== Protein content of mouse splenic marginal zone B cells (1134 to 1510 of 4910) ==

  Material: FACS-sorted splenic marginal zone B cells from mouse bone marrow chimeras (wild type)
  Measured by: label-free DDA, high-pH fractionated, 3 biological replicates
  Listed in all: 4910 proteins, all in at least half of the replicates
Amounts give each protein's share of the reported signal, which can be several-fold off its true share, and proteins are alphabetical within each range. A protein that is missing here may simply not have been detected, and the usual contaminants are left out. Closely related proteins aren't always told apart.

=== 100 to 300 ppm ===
  Apool [Q78IK4]
  Ppp2r2a [Q6P1F6]
  Smarcb1 [Q9Z0H3]
  Sypl1 [O09117]

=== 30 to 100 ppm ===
  Abi3 [Q8BYZ1]
  Acadm [P45952]
  Acadvl [P50544]
  Acap1 [Q8K2H4]
  Acp6 [Q8BP40]
  Acyp1 [P56376]
  Add1 [Q9QYC0]
  Add3 [Q9QYB5]
  Adgre5 [Q9Z0M6]
  Adprh [P54923]
  Adprs [Q8CG72]
  Adrm1 [Q9JKV1]
  Adss2 [P46664]
  Ago2 [Q8CJG0]
  Ahsa1 [Q8BK64]
  Aimp1 [P31230]
  Aimp2 [Q8R010]
  Akap8 [Q9DBR0]
  Aldh18a1 [Q9Z110]
  Aldh3a2 [P47740]
  Ankrd44 [B2RXR6]
  Anxa1 [P10107]
  Ap1m1 [P35585]
  Ap2b1 [Q9DBG3]
  Apbb1ip [Q8R5A3]
  Apip [Q9WVQ5]
  Arglu1 [Q3UL36]
  Arhgap30 [Q640N3]
  Arhgap4 [B1AUX5]
  Arhgef6 [Q8K4I3]
  Armc10 [Q9D0L7]
  As3mt [Q91WU5]
  Atad3a [Q925I1]
  Atp1a1 [Q8VDN2]
  Atp2a2 [O55143]
  Atp6v1e1 [P50518]
  Atp6v1g1 [Q9CR51]
  Bak1 [O08734]
  Baz1b [Q9Z277]
  Bles03 [Q8VD62]
  Blmh [Q8R016]
  Btf3l4 [Q9CQH7]
  Bzw2 [Q91VK1]
  Casp6 [O08738]
  Casp8 [O89110]
  Ccdc134 [Q8C7V8]
  Ccnk [O88874]
  Cd2ap [Q9JLQ0]
  Cd48 [P18181]
  Cdk7 [Q03147]
  Cept1 [Q8BGS7]
  Cers2 [Q924Z4]
  Cggbp1 [Q8BHG9]
  Cherp [Q8CGZ0]
  Chmp2a [Q9DB34]
  Chordc1 [Q9D1P4]
  Clic4 [Q9QYB1]
  Clint1 [Q99KN9]
  Clpp [O88696]
  Cmas [Q99KK2]
  Cmtr1 [Q9DBC3]
  Copb2 [O55029]
  Cope [O89079]
  Cops6 [O88545]
  Cops8 [Q8VBV7]
  Copz1 [P61924]
  Coq9 [Q8K1Z0]
  Cpne3 [Q8BT60]
  Cpsf2 [O35218]
  Cpsf3 [Q9QXK7]
  Cpt2 [P52825]
  Crkl [P47941]
  Cryl1 [Q99KP3]
  Csnk1a1 [Q8BK63]
  Csnk2b [P67871]
  Csrp1 [P97315]
  Cstf3 [Q99LI7]
  Ctcf [Q61164]
  Ctsa [P16675]
  Cul5 [Q9D5V5]
  Cutc [Q9D8X1]
  Cyb5a [P56395]
  Dctn2 [Q99KJ8]
  Ddx19a [Q61655]
  Ddx23 [D3Z0M9]
  Ddx42 [Q810A7]
  Dennd4b [Q3U1Y4]
  Denr [Q9CQJ6]
  Dhrs4 [Q99LB2]
  Dido1 [Q8C9B9]
  Dnaja1 [P63037]
  Dnajc7 [Q9QYI3]
  Dock10 [Q8BZN6]
  Dpf2 [Q61103]
  Dph5 [Q9CWQ0]
  Dpm1 [O70152]
  Dr1 [Q91WV0]
  Drap1 [Q9D6N5]
  Ebna1bp2 [Q9D903]
  Eif3h [Q91WK2]
  Eif3m [Q99JX4]
  Eif5b [Q05D44]
  Emd [O08579]
  Ensa [P60840]
  Epb41 [P48193]
  Eps15 [P42567]
  Exosc2 [Q8VBV3]
  Exosc3 [Q7TQK4]
  Exosc5 [Q9CRA8]
  Exosc7 [Q9D0M0]
  Exosc8 [Q9D753]
  Fam107b [Q3TGF2]
  Fasn [P19096]
  Fcgr2 [P08101]
  Fcrla [Q920A9]
  Fdxr [Q61578]
  Fgd2 [Q8BY35]
  Fip1l1 [Q9D824]
  Fkbp2 [P45878]
  Flna [Q8BTM8]
  Frg1 [P97376]
  Galk1 [Q9R0N0]
  Ganc [Q8BVW0]
  Gart [Q64737]
  Gatd1 [Q8BFQ8]
  Gbp3 [Q61107]
  Gbp6 [A0A0G2JDV3]
  Git2 [Q9JLQ2]
  Gltp [Q9JL62]
  Gmps [Q3THK7]
  Gns [Q8BFR4]
  Gpx4 [O70325]
  Grk2 [Q99MK8]
  Grpel1 [Q99LP6]
  Gspt1 [Q8R050]
  Gstt2 [Q61133]
  Gtf2f2 [Q8R0A0]
  Gtpbp4 [Q99ME9]
  H1-0 [P10922]
  H2-Q7/H2-Q9 [P14429]
  Haao [Q78JT3]
  Hacd3 [Q8K2C9]
  Hck [P08103]
  Hdgfl2 [Q3UMU9]
  Hectd4 [E9Q2E4]
  Hexim1 [Q8R409]
  Hint2 [Q9D0S9]
  Hm13 [Q9D8V0]
  Hmgb3 [O54879]
  Hnrnph3 [D3Z3N4]
  Hps3 [Q91VB4]
  Hsd17b11 [Q9EQ06]
  Hsd17b12 [O70503]
  Hsdl1 [Q8BTX9]
  Hsdl2 [Q2TPA8]
  Hsph1 [Q61699]
  Htra2 [Q9JIY5]
  Iars2 [Q8BIJ6]
  Ifi30 [Q9ESY9]
  Impdh2 [P24547]
  Ints7 [Q7TQK1]
  Ipo5 [Q8BKC5]
  Ipo7 [Q9EPL8]
  Isoc1 [Q91V64]
  Ist1 [Q9CX00]
  Itgal [P24063]
  Itgb2 [P11835]
  Itpa [Q9D892]
  Itpr3 [P70227]
  Letm1 [Q9Z2I0]
  Lgals1 [P16045]
  Lgals9 [O08573]
  Lims1 [Q99JW4]
  Lnpep [Q8C129]
  Lrrc47 [Q505F5]
  Lrrfip1 [Q3UZ39]
  Lzic [Q8K3C3]
  Map4k1 [P70218]
  Mbd2 [Q9Z2E1]
  Mboat7 [Q8CHK3]
  Mcm2 [P97310]
  Mcm3 [P25206]
  Mcm4 [P49717]
  Mcts1 [Q9DB27]
  Mdp1 [Q9D967]
  Metap2 [O08663]
  Mical1 [Q8VDP3]
  Mrpl43 [Q99N89]
  Mtnd5 [P03921]
  Mtrex [Q9CZU3]
  Myo1c [Q9WTI7]
  Myo1e [E9Q634]
  Nampt [Q99KQ4]
  Napa [Q9DB05]
  Nars1 [Q8BP47]
  Ncf2 [O70145]
  Ncoa5 [Q91W39]
  Ndufa12 [Q7TMF3]
  Ndufa2 [Q9CQ75]
  Ndufb10 [Q9DCS9]
  Ndufb5 [Q9CQH3]
  Ndufc2 [Q9CQ54]
  Nfatc3 [P97305]
  Nfkb1 [P25799]
  Nfkb2 [Q9WTK5]
  Nifk [Q91VE6]
  Nipsnap1 [O55125]
  Nipsnap2 [O55126]
  Nipsnap3b [Q9CQE1]
  Nmi [O35309]
  Nmral1 [Q8K2T1]
  Nmt1 [O70310]
  Nop10 [Q9CQS2]
  Npepl1 [Q6NSR8]
  Nras [P08556]
  Nsun2 [Q1HFZ0]
  Nudt16 [Q6P3D0]
  Nudt16l1 [Q8VHN8]
  Nup205 [A0A0J9YUD5]
  Nup62 [Q63850]
  Nup93 [Q8BJ71]
  Ogfr [Q99PG2]
  Osgep [Q8BWU5]
  Oxct1 [Q9D0K2]
  Oxsr1 [Q6P9R2]
  Pacsin2 [Q9WVE8]
  Pafah1b1 [P63005]
  Pafah1b2 [Q61206]
  Pafah1b3 [Q61205]
  Pbdc1 [Q9D0B6]
  Pcbd2 [Q9CZL5]
  Pcca [Q91ZA3]
  Pck2 [Q8BH04]
  Pdap1 [Q3UHX2]
  Pdcd6 [P12815]
  Pes1 [Q9EQ61]
  Pfkl [P12382]
  Phf6 [Q9D4J7]
  Pip4k2b [Q80XI4]
  Plaa [P27612]
  Plpbp [Q9Z2Y8]
  Plrg1 [Q922V4]
  Polr2a [P08775]
  Polr2c [P97760]
  Polr2e [Q80UW8]
  Polr2g [P62488]
  Ppa2 [Q91VM9]
  Ppil1 [Q9D0W5]
  Ppm1a [P49443]
  Ppp1cb [P62141]
  Ppp1r18 [Q8BQ30]
  Ppp1r2 [Q9DCL8]
  Ppp1r8 [Q8R3G1]
  Ppp3ca [P63328]
  Prpf38b [Q80SY5]
  Prpf4 [Q9DAW6]
  Prpsap1 [Q9D0M1]
  Prrc1 [Q3UPH1]
  Psmb6 [Q60692]
  Psmb7 [P70195]
  Psmd12 [Q9D8W5]
  Psmd8 [Q9CX56]
  Psme3 [P61290]
  Psph [Q99LS3]
  Ptgr3 [Q8BGC4]
  Ptms [Q9D0J8]
  Ptpn2 [Q06180]
  Ptprcap [Q64697]
  Pts [Q9R1Z7]
  Pum3 [Q8BKS9]
  Pura [P42669]
  Qki [Q9QYS9]
  Rab4b [Q91ZR1]
  Rab5a [Q9CQD1]
  Rabep2 [Q91WG2]
  Rad23a [P54726]
  Ranbp2 [Q9ERU9]
  Rassf2 [Q8BMS9]
  Rbm10 [Q99KG3]
  Rbm12 [Q8R4X3]
  Rbm12b1 [Q80YR9]
  Rbm17 [Q8JZX4]
  Rdx [P26043]
  Reep5 [Q60870]
  Rela [Q04207]
  Rer1 [Q9CQU3]
  Rexo2 [Q9D8S4]
  Rftn1 [Q6A0D4]
  Rida [P52760]
  Rnmt [Q9D0L8]
  Rnpep [Q8VCT3]
  Rps24 [P62849]
  Rrbp1 [Q99PL5]
  Rrp9 [Q91WM3]
  Rsu1 [Q01730]
  Rtn4 [Q99P72]
  Rufy1 [Q8BIJ7]
  Sacm1l [Q9EP69]
  Sart1 [Q9Z315]
  Sdf2l1 [Q9ESP1]
  Septin11 [Q8C1B7]
  Sin3a [Q60520]
  Sipa1 [P46062]
  Slc25a1 [Q8JZU2]
  Slc25a20 [Q9Z2Z6]
  Slc44a2 [Q8BY89]
  Sltm [Q8CH25]
  Smap2 [Q7TN29]
  Smc3 [Q9CW03]
  Smchd1 [Q6P5D8]
  Smndc1 [Q8BGT7]
  Snap29 [Q9ERB0]
  Snx6 [Q6P8X1]
  Son [Q9QX47]
  Sp1 [O89090]
  Srm [Q64674]
  Srrm2 [Q8BTI8]
  Srsf11 [E9Q6E5]
  Srsf9 [Q9D0B0]
  Ssu72 [Q9CY97]
  Stap1 [Q9JM90]
  Stk24 [Q99KH8]
  Stoml2 [Q99JB2]
  Strn [O55106]
  Stt3a [P46978]
  Stt3b [Q3TDQ1]
  Stx7 [O70439]
  Sugt1 [Q9CX34]
  Surf6 [P70279]
  Sympk [Q80X82]
  Synj2bp [Q9D6K5]
  Taf15 [Q8BQ46]
  Tbl1xr1 [Q8BHJ5]
  Tecr [Q9CY27]
  Tfg [Q9Z1A1]
  Them6 [Q80ZW2]
  Thumpd3 [P97770]
  Tiprl [Q8BH58]
  Tm9sf2 [P58021]
  Tmsb10 [Q6ZWY8]
  Tnfaip8 [Q921Z5]
  Tnfaip8l2 [Q9D8Y7]
  Tomm20 [Q9DCC8]
  Tomm70 [Q9CZW5]
  Trap1 [Q9CQN1]
  Trim56 [Q80VI1]
  Trip12 [G5E870]
  Tsnax [Q9QZE7]
  Ttc38 [A3KMP2]
  Txnrd1 [Q9JMH6]
  U2surp [Q6NV83]
  Uba7 [Q9DBK7]
  Ube2k [P61087]
  Ubqln1 [Q8R317]
  Ubxn1 [Q922Y1]
  Uchl5 [Q9WUP7]
  Upf1 [Q9EPU0]
  Usp9x [P70398]
  Vav1 [P27870]
  Vps25 [Q9CQ80]
  Vps26a [P40336]
  Vps36 [Q91XD6]
  Vrk3 [Q8K3G5]
  Washc4 [Q3UMB9]
  Wbp11 [Q923D5]
  Wdr43 [Q6ZQL4]
  Wdr5 [P61965]
  Zbtb8os [Q505B7]
  Zc3h14 [Q8BJ05]
  Zc3h4 [Q6ZPZ3]
  Zmpste24 [Q80W54]
  Znf22 [Q9ERU3]
  Znf512 [Q69Z99]